# Pcd – Pterin-4-alpha-carbinolamine dehydratase in Drosophila melanogaster

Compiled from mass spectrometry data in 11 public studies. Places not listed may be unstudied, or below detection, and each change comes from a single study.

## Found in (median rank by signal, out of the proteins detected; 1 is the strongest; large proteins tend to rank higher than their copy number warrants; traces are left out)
preblastoderm embryo extract  rank 340 of 2500 (1 study)
S2R+ cells  rank 1100 of 4200 (1 study)
head  rank 1300 of 5800 (2 studies, 1100 to 1500)
testis  rank 1500 of 5700 (1 study)
whole body  rank 1100 of 3100 (3 studies, 110 to 2000)
flight muscle  rank 1400 of 2200 (1 study)
prepupa  rank 3100 of 6900 (1 study)

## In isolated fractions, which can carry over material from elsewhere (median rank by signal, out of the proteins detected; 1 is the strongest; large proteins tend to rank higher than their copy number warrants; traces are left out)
L2-4 cells, membranes  rank 430 of 3900 (1 study)
L2-4 cells, cytoplasm  rank 420 of 3300 (1 study)
L2-4 cells, soluble nuclear extract  rank 650 of 3800 (1 study)

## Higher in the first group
Acetobacter recolonization vs germ-free, in whole Drosophila melanogaster flies: 1.8x (n=3)

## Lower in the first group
POLγ exonuclease-deficient mtDNA mutator vs tamas wild-type control, in fat body of third instar Drosophila melanogaster larvae: 1.7x (n=4)
Fl(2)d knockdown vs lacZ control knockdown, in Drosophila S2R+ cells: 1.9x (n=4)
Virilizer knockdown vs lacZ control knockdown, in Drosophila S2R+ cells: 1.7x (n=4)
germ-free vs conventionally reared, in whole Drosophila melanogaster flies: 1.8x (n=3)